## TCN1 Transcobalamin-1 in Homo sapiens

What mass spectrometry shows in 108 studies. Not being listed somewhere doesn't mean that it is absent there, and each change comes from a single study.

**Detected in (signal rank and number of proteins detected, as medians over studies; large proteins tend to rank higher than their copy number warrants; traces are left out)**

tear fluid and conjunctival cells | #57 of 1100 (1 study)
tear fluid | #85 of 1800 (9 studies, middle half 39 to 100)
sputum | #99 of 960 (5 studies, 46 to 250)
saliva | #98 of 540 (15 studies, middle half 64 to 120)
uterine fluid | #240 of 2400 (1 study)
breast milk | #110 of 460 (1 study)
feces | #130 of 610 (1 study)
nasal secretions | #200 of 1400 (1 study)
neutrophils | #300 of 2900 (5 studies, 230 to 520)
ocular surface | #250 of 1600 (1 study)
saliva (microbial community with Homo sapiens) | #230 of 1100 (1 study)
blood neutrophils | #460 of 3500 (10 studies, middle half 390 to 700)
upper respiratory tract swabs (Homo sapiens with Severe acute respiratory syndrome coronavirus 2) | #280 of 1200 (1 study)
skin organoid epidermis | #740 of 7100 (1 study)
bronchoalveolar lavage fluid | #400 of 1400 (4 studies, 41 to 570)
white blood cells | #590 of 2100 (2 studies, 280 to 900)
organotypic epidermis | #1100 of 6700 (1 study)
leukocytes | #440 of 880 (1 study)
olfactory mucosa | #890 of 3300 (1 study)
low-density neutrophils | #890 of 3200 (1 study)
amniotic fluid | #660 of 1700 (2 studies, 340 to 990)
gingival crevicular fluid | #500 of 880 (1 study)
colon organoids | #1400 of 6800 (1 study)
vertebra | #1300 of 5700 (1 study)
BT-474 cells | #1500 of 6100 (3 studies, 400 to 4800)
gingival crevicular fluid (Homo sapiens with microbial community) | #990 of 2500 (1 study)
pelvis | #1500 of 5400 (1 study)
nasal mucosa | #1500 of 4000 (1 study)
surgical drain fluid | #960 of 1700 (1 study)
bone marrow plasma cells | #1900 of 5900 (1 study)
metastatic pancreatic ductal adenocarcinoma tumor | #2200 of 7000 (1 study)
vertebra bone marrow | #2000 of 5400 (1 study)
CFPAC-1 cells | #1400 of 2300 (1 study)
skull | #2200 of 5100 (1 study)
skull bone marrow | #2100 of 4300 (1 study)
pelvis bone marrow | #2800 of 5500 (1 study)
epidermis of skin equivalent | #2500 of 3700 (1 study)
pancreatic tumor | #3900 of 8200 (2 studies, 2900 to 4800)
pancreatic duct-like organoids | #2800 of 4200 (1 study)
Calu-3 cells (Homo sapiens with Severe acute respiratory syndrome coronavirus 2) | #3400 of 5700 (2 studies, 2000 to 4800)
TEX cells | #4000 of 6800 (1 study)
pancreatic stroma | #3600 of 5300 (1 study)
pancreas | #4200 of 6200 (1 study)
breast | #4900 of 7300 (1 study)
head and neck squamous cell carcinoma tumor | #6000 of 9200 (1 study)
PSN1 cells | #6200 of 8900 (1 study)

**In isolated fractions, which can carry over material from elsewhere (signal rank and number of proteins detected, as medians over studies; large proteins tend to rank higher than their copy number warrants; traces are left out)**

bronchoalveolar lavage fluid, depleted of abundant proteins | #210 of 1700 (1 study)
DiFi cells, supermeres | #250 of 1100 (2 studies, 140 to 350)
bronchial epithelial cells, mucus | #500 of 4000 (1 study)
nasal epithelial cells, mucus | #660 of 4000 (1 study)
pancreatic cancer cell lines, culture medium | #650 of 2900 (2 studies, 270 to 1000)
colorectal cancer organoids, culture medium | #820 of 3700 (1 study)

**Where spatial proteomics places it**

nucleus (UniProt gives secreted) | NCI-H1975 cells

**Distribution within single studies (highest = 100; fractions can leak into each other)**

HCC70 cells 100, HCC1937 cells 18, HCC1954 cells 14, HCC1187 cells 12, down to MCF7 cells 9
pancreatic cancer cell lines culture medium 100, cancer-associated fibroblasts culture medium 82, colorectal cancer cell lines culture medium 68, lung cancer cell lines culture medium 56
NCI-H1975 cells culture medium 100, NCI-H1437 cells culture medium 13

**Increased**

about 26 weeks vs about 20 weeks of gestation — albumin-depleted amniotic fluid from pregnant women — 3.2x (n=7)
about 31-33 weeks vs about 20 weeks of gestation — albumin-depleted amniotic fluid from pregnant women — 6.7x (n=7)
about 31-33 weeks vs about 26 weeks of gestation — albumin-depleted amniotic fluid from pregnant women — 2x (n=7)
term vs second trimester gestation — extracellular vesicles isolated from human amniotic fluid — 5x (n=6)
subarachnoid hemorrhage vs control — cerebrospinal fluid from human patients — 3.2x (n=4)
neoplastic parenchyma vs histologically healthy acinar parenchyma — microdissected parenchymal regions of pancreas from pancreatic ductal adenocarcinoma patients — 4.8x (n=9)
sodium butyrate plus IL-5 (5 days) vs undifferentiated — human HL-60 clone 15 cells — quantified only in Butyrate + IL-5 (n=4)
basal-out suspension culture vs Matrigel culture, both in differentiation medium for 6 days — human jejunal enteroids derived from adult stem cells — 4.6x (n=4)
signet ring carcinoma cells vs non-cancerous epithelial cells — laser-microdissected cells from formalin-fixed prostate tissue of a patient with signet ring cell carcinoma — quantified only in signet ring cells (n=3)
0.45 um filtration vs non-processed — stimulated whole saliva pooled from healthy adult volunteers — quantified only in 0.45 um filtered (n=3)
1 month after non-surgical periodontal treatment vs before treatment — saliva of adults with stage III grade C periodontitis — 1.8x (n=10)
6 months after non-surgical periodontal treatment vs before treatment — saliva of adults with stage III grade C periodontitis — 2x (n=10)
2 days after wounding vs 1 day after wounding — full-thickness skin biopsies from leg wounds of healthy older adults — 1.7x (n=14)
7 days after wounding vs 1 day after wounding — full-thickness skin biopsies from leg wounds of healthy older adults — 1.5x (n=14)
primary ciliary dyskinesia vs cystic fibrosis on elexacaftor/tezacaftor/ivacaftor therapy — sputum of adults and adolescents — 1.7x (n=29)

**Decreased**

chronic granulomatous disease vs healthy — purified blood neutrophil granulocytes from humans — 1.7x (n=5)
triple-negative breast tumor vs matched adjacent non-tumor tissue — surgically resected breast tissue from patients with triple-negative breast cancer — 3.2x (n=9)
20 µM E2 vs untreated — human BT474 breast cancer cells — 1.9x (n=4)
ancestral SARS-CoV-2 (3 days) vs UV-inactivated ancestral virus — human Calu-3 lung adenocarcinoma cells — 1.5x (n=3)
ancestral SARS-CoV-2 (3 days) vs not infected — human Calu-3 lung adenocarcinoma cells — 1.6x (n=3)
alpha variant SARS-CoV-2 (3 days) vs not infected — human Calu-3 lung adenocarcinoma cells — 2.1x (n=3)
ancestral SARS-CoV-2 (7 days) vs UV-inactivated ancestral virus — human Calu-3 lung adenocarcinoma cells — 1.3x (n=3)
alpha variant SARS-CoV-2 (7 days) vs not infected — human Calu-3 lung adenocarcinoma cells — 1.9x (n=3)
imatinib-resistant ImR vs parental K562, both drug-free — human K562 chronic myeloid leukemia cells and their imatinib-resistant derivative ImR — 4.8x (n=4)

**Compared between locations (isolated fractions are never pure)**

exomeres vs extracellular vesicle pellet, 2D culture — conditioned medium of human DiFi colorectal cancer cells — quantified only in Exomere 2D (n=3)
supermeres vs extracellular vesicle pellet, 2D culture — conditioned medium of human DiFi colorectal cancer cells — quantified only in Supermere 2D (n=3)
skull vs vertebra — Homo sapiens — 1.9x lower (n=15)